Whole-cell proteome of starved human MV-4-11 leukaemia cells [1-261 of 9421]

MV-4-11 is a human acute myeloid leukaemia cell line that grows in suspension, cultured here in IMDM. Before lysis the cells were deprived of serum for 2 h in medium containing 0.01% BSA and were not restimulated. Unenriched tryptic digests of the whole lysate were measured by label-free data-independent acquisition.

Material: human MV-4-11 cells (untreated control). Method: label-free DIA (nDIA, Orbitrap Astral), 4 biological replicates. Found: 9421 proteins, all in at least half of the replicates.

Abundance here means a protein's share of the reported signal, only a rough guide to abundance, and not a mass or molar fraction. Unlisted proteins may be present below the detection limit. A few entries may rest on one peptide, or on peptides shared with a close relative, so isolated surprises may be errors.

Symbol	Share (%)
H4C1	2
H2BC12L	1.3
ACTB	1.1
EEF1A1	0.87
TUBA1B	0.74
H2BC21	0.68
GAPDH	0.63
RPS27A	0.54
TUBB4B	0.46
H2AC4/H2AC25	0.44
H1-3	0.4
HSP90AB1	0.4
ENO1	0.38
PKM	0.37
H1-5	0.33
YWHAB	0.32
H1-4	0.32
LDHA	0.3
TUBB	0.3
PGK1	0.29
PPIA	0.29
HSPE1	0.27
HNRNPA2B1	0.26
H3C1	0.26
ALDOA	0.25
HSPA8	0.25
TPI1	0.24
ACTG1	0.24
RPLP0	0.24
RPS25	0.24
NPM1	0.23
RPS16	0.23
LDHB	0.22
VIM	0.22
PRDX1	0.22
NME2	0.22
PTMA	0.22
YWHAZ	0.22
RPL27A	0.22
RPS13	0.21
TRAP1	0.21
RPS8	0.21
RPS3	0.2
NCL	0.2
ATP5F1A	0.2
SLC25A5	0.2
RPL7	0.19
PRTN3	0.19
HNRNPCL3/HNRNPCL4	0.19
RAN	0.19
RPS14	0.19
HSPD1	0.18
HNRNPU	0.18
EEF2	0.18
RPL18	0.18
HSP90AA1	0.18
RPL4	0.18
CFL1	0.17
ANXA2	0.17
H1-2	0.17
EIF4A2	0.17
HSPA1A/HSPA1B	0.17
RPS7	0.16
CLIC1	0.16
RPL23A	0.16
GSTP1	0.16
RACK1	0.16
RPL7A	0.15
EIF5A	0.15
RPL22	0.15
TAGLN2	0.15
KRT7	0.15
PFN1	0.15
ERP29	0.15
HNRNPC	0.15
HNRNPK	0.15
ACTN1	0.15
PRDX3	0.15
MYH14	0.15
LCP1	0.14
VDAC3	0.14
ATP5F1B	0.14
PRDX2	0.14
MDH2	0.14
TXN	0.14
HNRNPA1	0.14
RPSA	0.14
TALDO1	0.14
PGAM1	0.14
P4HB	0.13
RNH1	0.13
RPS20	0.13
PCBP1	0.13
PRDX6	0.13
HSP90B1	0.13
RPS9	0.13
PPIB	0.13
HSPA5	0.13
SUMO2	0.13
HNRNPD	0.13
CCT6A	0.13
RPL13	0.13
RPL26	0.13
RPL17	0.13
HMGB1	0.12
DENND2A	0.12
RPS28	0.12
HSPA9	0.12
RPL12	0.12
RPLP2	0.12
RAB7A	0.12
RPL13A	0.12
RPS18	0.12
EEF1G	0.12
RPL19	0.12
NME1	0.12
AHCY	0.12
ENO3	0.12
SETSIP	0.11
RPS6	0.11
ARPC4	0.11
CLTC	0.11
RPL14	0.11
HNRNPM	0.11
VDAC2	0.11
PEBP1	0.11
MYH10	0.11
ALDOC	0.11
CCT8	0.11
CALML3	0.11
ARHGDIA	0.11
EIF4A1	0.11
RPS19	0.11
CAPZA1	0.11
MYH9	0.11
COX5B	0.1
APRT	0.1
ANXA2P2	0.1
H2AZ1/H2AZ2	0.1
GDI2	0.1
RPL31	0.1
RDX	0.1
YWHAE	0.1
RPS4X	0.1
TAF15	0.1
PTBP1	0.1
LGALS1	0.1
CS	0.1
RPL6	0.1
DPYSL5	0.1
MDH1	0.1
RPS3A	0.099
HNRNPDL	0.099
MIF	0.099
CCT4	0.098
RPS15A	0.098
CALR	0.098
S100A10	0.098
RPL21	0.098
GPI	0.098
CCT2	0.098
RPL9	0.097
DDX5	0.097
HNRNPA3	0.097
SNRPD3	0.097
TKT	0.096
PAICS	0.096
LRRC59	0.096
EEF1D	0.096
ST13	0.095
PSMA4	0.095
PABPC1	0.095
STMN1	0.095
MYL6B	0.095
VDAC1	0.094
PPP1R9A	0.094
DHX9	0.094
CCT3	0.093
MACROH2A1	0.092
EEF1B2	0.092
PHGDH	0.092
CANX	0.092
SRSF1	0.091
DDOST	0.09
HMGB2	0.09
RPL27	0.09
ILF2	0.09
SRM	0.089
ACTN4	0.089
RPS2	0.089
PDIA3	0.089
MYL6	0.089
APEX1	0.088
ACTR2	0.088
RPL38	0.088
TMSB4X	0.087
PSME1	0.087
HNRNPH1	0.087
RPL11	0.086
S100A11	0.086
RAB1B	0.085
MSN	0.085
RPS11	0.085
IDH2	0.085
LYZ	0.085
XRCC5	0.085
PCBP2	0.084
DDX39A	0.084
BANF1	0.082
CAP1	0.081
PHB2	0.081
PGD	0.081
TUFM	0.081
SNRPD2	0.08
CAT	0.08
TUBB2A	0.08
ARF3	0.08
HMGB3	0.079
TMPO	0.079
RPN1	0.079
RPL15	0.079
GANAB	0.078
PDIA6	0.078
NACA	0.078
MTHFD1	0.077
PPA1	0.077
RPL29	0.076
VCP	0.076
ARPC1B	0.076
YBX1	0.075
SFPQ	0.075
ANP32A	0.074
PRMT1	0.074
RPS12	0.074
RPS17	0.074
TPM3	0.074
S100A4	0.074
XRCC6	0.073
SYNCRIP	0.073
SRSF3	0.073
PRKDC	0.073
EBF2	0.073
RPS24	0.073
PSMA1	0.072
CSRP1	0.072
CSE1L	0.072
RPL10A	0.071
RPL35	0.069
EFTUD2	0.069
PRKCSH	0.069
PA2G4	0.069
RPL3	0.069
FLNA	0.069
SSB	0.069
RPL5	0.069
PHB1	0.069
CSTB	0.068
ANXA6	0.068
CYCS	0.068
ANXA5	0.068
TCP1	0.068

Histones and prothymosin alpha are prominent, as expected for rapidly dividing blood cancer cells. The phagocyte NADPH oxidase subunit CYBB is detected, a marker of the myeloid lineage.